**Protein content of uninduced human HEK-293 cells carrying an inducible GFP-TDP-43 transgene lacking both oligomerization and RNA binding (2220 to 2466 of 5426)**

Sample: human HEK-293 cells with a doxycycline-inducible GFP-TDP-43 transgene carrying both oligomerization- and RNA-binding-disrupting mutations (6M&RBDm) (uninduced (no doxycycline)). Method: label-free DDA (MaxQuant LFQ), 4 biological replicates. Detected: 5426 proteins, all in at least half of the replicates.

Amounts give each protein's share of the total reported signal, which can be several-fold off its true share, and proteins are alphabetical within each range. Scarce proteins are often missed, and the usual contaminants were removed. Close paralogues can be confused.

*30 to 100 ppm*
gene name	accession
ABCB10	Q9NRK6
ACAA1	P09110
ACOT9	Q9Y305
AK3	Q9UIJ7
ALDOC	P09972
AMPD2	Q01433
ANKRD17	O75179
ANKRD35	Q8N283
AP1G1	O43747
AP3S1	Q92572
APOO	Q9BUR5
APPL1	Q9UKG1
ARFIP1	P53367
ARHGAP17	Q68EM7
ARHGEF1	Q92888
ARID4B	Q4LE39
ARL6IP4	Q66PJ3
ARMC6	Q6NXE6
ASPH	Q12797
ATP5MK	Q96IX5
ATP6AP1	Q15904
ATPAF1	Q5TC12
AUP1	Q9Y679
BCKDHA	P12694
BCOR	Q6W2J9
BID	P55957
BRCC3	P46736
BUB1B	O60566
BUD31	P41223
CAPN1	P07384
CCDC12	Q8WUD4
CCDC97	Q96F63
CD47	Q08722
CDC16	Q13042
CDC40	O60508
CELF2	O95319
CEP290	O15078
CEP55	Q53EZ4
CERS2	Q96G23
CHAC2	Q8WUX2
CHAF1B	Q13112
CHCHD4	Q8N4Q1
CHD8	Q9HCK8
CHTOP	Q9Y3Y2
CLPTM1L	Q96KA5
CMAS	Q8NFW8
COPS7A	Q9UBW8
COPS8	Q99627
CPT2	P23786
CPVL	Q9H3G5
CTSB	P07858
CYP51A1	Q16850
DCP1A	Q9NPI6
DCUN1D1	Q96GG9
DDX41	Q9UJV9
DDX51	Q8N8A6
DHX16	O60231
DHX38	Q92620
DNAJB12	Q9NXW2
DNAJC10	Q8IXB1
DNAJC11	Q9NVH1
DYNLL2	Q96FJ2
EBP	Q15125
ECE1	P42892
EGLN1	Q9GZT9
EIF2B5	Q13144
EIF4A2	Q14240
EPCAM	P16422
EXOC4	Q96A65
EXOC7	Q9UPT5
FADS2	O95864
FAM114A2	Q9NRY5
FANCD2	Q9BXW9
FERMT2	Q96AC1
FKBP2	P26885
FOXK1	P85037
GAA	P10253
GABARAPL2	P60520
GBE1	Q04446
GEMIN2	O14893
GINS2	Q9Y248
GLDC	P23378
GMPPB	Q9Y5P6
GNS	P15586
GOLGA2	Q08379
GOLGA4	Q13439
GOLIM4	O00461
GOLPH3	Q9H4A6
GPATCH8	Q9UKJ3
GTF3C3	Q9Y5Q9
HGH1	Q9BTY7
HPF1	Q9NWY4
HSPB1	P04792
IFT27	Q9BW83
ILVBL	A1L0T0
IPO8	O15397
IPO9	Q96P70
KIF20A	O95235
KIF2C	Q99661
KNOP1	Q1ED39
KNTC1	P50748
KYAT3	Q6YP21
LMCD1	Q9NZU5
LPP	Q93052
LSS	P48449
LTN1	O94822
M6PR	P20645
MAD1L1	Q9Y6D9
MAK16	Q9BXY0
MAP2K3	P46734
MAVS	Q7Z434
MBD3	O95983
MCAT	Q8IVS2
MED29	Q9NX70
METTL3	Q86U44
MIA2	Q96PC5
MLH1	P40692
MMUT	P22033
MRPL15	Q9P015
MRPL44	Q9H9J2
MRPL9	Q9BYD2
MRPS10	P82664
MRPS16	Q9Y3D3
MRPS30	Q9NP92
MTOR	P42345
NBN	O60934
NCBP3	Q53F19
NCSTN	Q92542
NDC1	Q9BTX1
NDUFA10	O95299
NDUFA2	O43678
NEK9	Q8TD19
NEMF	O60524
NGDN	Q8NEJ9
NOL11	Q9H8H0
NOL7	Q9UMY1
NOSIP	Q9Y314
NPC2	P61916
NSRP1	Q9H0G5
NUDCD3	Q8IVD9
NUDT4B/NUDT4	A0A024RBG1
NUDT9	Q9BW91
NUP85	Q9BW27
NUSAP1	Q9BXS6
ORC2	Q13416
OSGEP	Q9NPF4
PCDH7	O60245
PDCL3	Q9H2J4
PEX1	O43933
PEX14	O75381
PGP	A6NDG6
PHF8	Q9UPP1
PICALM	Q13492
PIH1D1	Q9NWS0
PITHD1	Q9GZP4
PLOD3	O60568
PM20D2	Q8IYS1
PNPO	Q9NVS9
POGLUT3	Q7Z4H8
POLR1D	P0DPB6
POLR2I	P36954
POLR3F	Q9H1D9
PON2	Q15165
PPIG	Q13427
PPIL3	Q9H2H8
PPP3CA	Q08209
PPP4R2	Q9NY27
PPP4R3A	Q6IN85
PRCP	P42785
PREB	Q9HCU5
PRPF38A	Q8NAV1
RABL6	Q3YEC7
RAD18	Q9NS91
RANBP3	Q9H6Z4
RAP1GDS1	P52306
RBM12B	Q8IXT5
RBMS1	P29558
RCOR1	Q9UKL0
RDH11	Q8TC12
RHOC	P08134
RHOG	P84095
RMDN1	Q96DB5
RNGTT	O60942
RNMT	O43148
RRP7A	Q9Y3A4
RSRC2	Q7L4I2
RUFY1	Q96T51
SALL2	Q9Y467
SARM1	Q6SZW1
SCAMP2	O15127
SCYL1	Q96KG9
SF3B5	Q9BWJ5
SFXN4	Q6P4A7
SKA3	Q8IX90
SLC25A10	Q9UBX3
SLC25A11	Q02978
SLC25A22	Q9H936
SMARCB1	Q12824
SMN1	Q16637
SNRPN/SNRPB	P63162
SNX9	Q9Y5X1
SPCS3	P61009
SPR	P35270
SRPK2	P78362
STAT3	P40763
STX8	Q9UNK0
STXBP3	O00186
TATDN1	Q6P1N9
TBC1D15	Q8TC07
TBL1XR1	Q9BZK7
TBL2	Q9Y4P3
TBRG4	Q969Z0
TFCP2	Q12800
THYN1	Q9P016
TIMELESS	Q9UNS1
TIMMDC1	Q9NPL8
TJP2	Q9UDY2
TKFC	Q3LXA3
TMCO1	Q9UM00
TMF1	P82094
TMTC3	Q6ZXV5
TOE1	Q96GM8
TOX4	O94842
TP53RK	Q96S44
TRMT5	Q32P41
TRRAP	Q9Y4A5
TTN	Q8WZ42
TXNRD2	Q9NNW7
UBE2G1	P62253
UBXN1	Q04323
UNC119B	A6NIH7
URB1	O60287
USP24	Q9UPU5
USP36	Q9P275
USP48	Q86UV5
UTP25	Q68CQ4
UTP4	Q969X6
UTP6	Q9NYH9
WAC	Q9BTA9
WDHD1	O75717
WDR26	Q9H7D7
WDR46	O15213
WDR70	Q9NW82
WDR74	Q6RFH5
ZBTB10	Q96DT7
ZC3H13	Q5T200
ZNF711	Q9Y462